# PNOC – Prepronociceptin in Homo sapiens

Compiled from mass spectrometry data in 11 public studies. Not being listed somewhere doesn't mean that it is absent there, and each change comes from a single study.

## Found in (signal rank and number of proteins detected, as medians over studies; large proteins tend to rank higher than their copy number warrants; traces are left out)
* cerebrospinal fluid; rank 510 of 1100 (9 studies, middle half 360 to 770)
* amniotic fluid; rank 1200 of 1800 (1 study)

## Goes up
* DOT1L inhibitor vs DMSO [human OCI-Ly8 diffuse large B cell lymphoma cells]: 2.2× (n=4)
* EZH2 inhibitor vs DMSO [human OCI-Ly8 diffuse large B cell lymphoma cells]: 3.4× (n=4)

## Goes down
* Alzheimer's disease vs control [human cerebrospinal fluid]: 1.6× (n=15)

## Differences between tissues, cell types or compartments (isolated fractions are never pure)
* extracellular vesicles vs input CSF [Homo sapiens cerebrospinal fluid]: quantified only in input CSF (n=2, technical repeats)